**RPO31 – DNA-directed RNA polymerase III subunit RPC1 in Saccharomyces cerevisiae [P04051]**

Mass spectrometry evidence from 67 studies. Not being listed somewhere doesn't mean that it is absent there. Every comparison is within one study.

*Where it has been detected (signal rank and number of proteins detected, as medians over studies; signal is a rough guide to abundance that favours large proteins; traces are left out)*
- cultured cells [no. 1000 of 3400 (60 studies, middle half 850 to 1600)]
- colonies [no. 1700 of 2500 (1 study)]
- meiotic cells [no. 1800 of 2600 (1 study)]

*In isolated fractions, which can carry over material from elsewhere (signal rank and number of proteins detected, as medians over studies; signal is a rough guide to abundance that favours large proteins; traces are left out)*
- cultured cells, chromatin [no. 140 of 4300 (2 studies, 130 to 150)]
- cultured cells, nucleus [no. 140 of 3400 (1 study)]
- cultured cells, crude membranes [no. 360 of 3500 (1 study)]
- cultured cells, carbonate-washed membranes [no. 390 of 2900 (1 study)]
- cultured cells, ribosomes [no. 430 of 1900 (1 study)]
- cultured cells, 24,000 g pellet [no. 720 of 3400 (1 study)]
- cultured cells, insoluble fraction [no. 700 of 3200 (2 studies, 520 to 880)]
- cultured cells, 78,000 g pellet [no. 660 of 2800 (1 study)]
- cultured cells, ER membranes, Rtn1 immunoisolation [no. 670 of 2300 (1 study)]
- cultured cells, 12,000 g pellet [no. 930 of 3600 (1 study)]

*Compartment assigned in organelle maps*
- nucleus [yeast cells]

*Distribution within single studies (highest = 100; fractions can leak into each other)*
- fractions of cultured cells: whole 100, carbonate-washed membranes 79, crude membranes 75, ER membranes, Rtn1 immunoisolation 51
- fractions of cultured cells: 24,000 g pellet 100, 78,000 g pellet 90, 12,000 g pellet 82, 6,000 g pellet 63, down to cytosol 40

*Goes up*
- Saccharomyces cerevisiae cells; 2 h recovery vs YPE growth, wild type: 1.8-fold (n=3)

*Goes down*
- wild-type Saccharomyces cerevisiae cells grown in SCD medium; tunicamycin (4 h) vs untreated: 1.6-fold (n=4)
- Saccharomyces cerevisiae chemostat cultures at dilution rate 0.2 per hour; nitrogen limitation (C/N 50) vs carbon limitation: 1.3-fold (n=2)
- chromatin fraction of alpha-factor G1-arrested Saccharomyces cerevisiae cells; Zeocin vs untreated, in wild-type cells: 1.8-fold (n=3)
- whole-cell homogenate of Saccharomyces cerevisiae (strain SSY122) cells grown in SCD medium; 2 ug/ml tunicamycin (3 h) vs untreated: 1.6-fold (n=3)

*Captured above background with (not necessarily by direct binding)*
- pull-downs with DNA baits from soluble protein extracts of wild-type Saccharomyces cerevisiae cells; telomeric DNA bait vs control DNA bait pull-down: 3.3-fold (n=4)
- pull-downs with DNA baits from soluble protein extracts of telomerase-negative (tlc1) Saccharomyces cerevisiae cells at senescence; telomeric DNA bait vs control DNA bait pull-down: 6.1-fold (n=4)

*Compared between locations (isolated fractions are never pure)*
- high-speed sedimentation fractions of cross-linked lysate of Saccharomyces cerevisiae cells expressing Myc-tagged Tpk3; pellet vs supernatant fraction, unstressed: 2.2-fold higher (n=3)
- Saccharomyces cerevisiae cells expressing Elo3 bait grown in SCD complete medium; Elo3-isolated ER membranes vs whole cell lysate: 1.6-fold lower (n=3)
- Saccharomyces cerevisiae cells expressing Rtn1 bait grown in SCD complete medium; Rtn1-isolated ER membranes vs whole cell lysate: 1.7-fold lower (n=3)